# clpX (ATP-dependent Clp protease ATP-binding subunit ClpX) in Pseudomonas aeruginosa

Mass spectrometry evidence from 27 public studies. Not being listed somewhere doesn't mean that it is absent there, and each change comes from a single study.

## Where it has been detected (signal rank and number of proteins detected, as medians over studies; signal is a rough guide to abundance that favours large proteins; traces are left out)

cultured cells (Pseudomonas aeruginosa with Pseudomonas phage WCHPA-P1): rank 47 of 3400 (1 study)
cultured cells: rank 240 of 2600 (20 studies, middle half 190 to 340)
cultured cells (Pseudomonas aeruginosa with Pseudomonas phage phiKZ): rank 370 of 3000 (2 studies, 130 to 620)
intracellular in epithelial cells (Pseudomonas aeruginosa with Homo sapiens): rank 520 of 4200 (1 study)
pellicle biofilm: rank 1200 of 1800 (1 study)

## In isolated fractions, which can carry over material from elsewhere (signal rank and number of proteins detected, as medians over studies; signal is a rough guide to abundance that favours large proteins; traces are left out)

cultured cells, cell surface: rank 140 of 930 (1 study)
cultured cells, soluble fraction: rank 220 of 2200 (1 study)
cultured cells, extracellular vesicles: rank 210 of 1800 (1 study)
cultured cells, membranes: rank 500 of 3600 (1 study)

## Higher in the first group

nutrient-replete growth vs 48 h nitrogen starvation — Pseudomonas aeruginosa UCBPP-PA14 cells in MOPS minimal medium — 3.4-fold (n=4)

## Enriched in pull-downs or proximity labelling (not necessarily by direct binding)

heme probe IW39 vs DMSO, cells grown in minimal medium — probe-labelled, biotin-enriched proteins from Pseudomonas aeruginosa PAO1 cells — 2.2-fold (n=4)